TSPAN13 Tetraspanin-13, Sus scrofa

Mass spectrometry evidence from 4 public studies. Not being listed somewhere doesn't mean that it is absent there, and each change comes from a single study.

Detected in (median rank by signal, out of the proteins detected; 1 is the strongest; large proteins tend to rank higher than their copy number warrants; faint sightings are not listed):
* liver [#3200 of 5600 (1 study)]
* pancreas [#3800 of 6500 (2 studies, 3500 to 4200)]

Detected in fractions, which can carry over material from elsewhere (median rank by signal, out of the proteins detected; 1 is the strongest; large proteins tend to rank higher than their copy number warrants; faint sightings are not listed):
* gastric parietal cells, stimulation-associated vesicles [#520 of 2400 (1 study)]
* gastric parietal cells, tubulovesicles [#680 of 2400 (1 study)]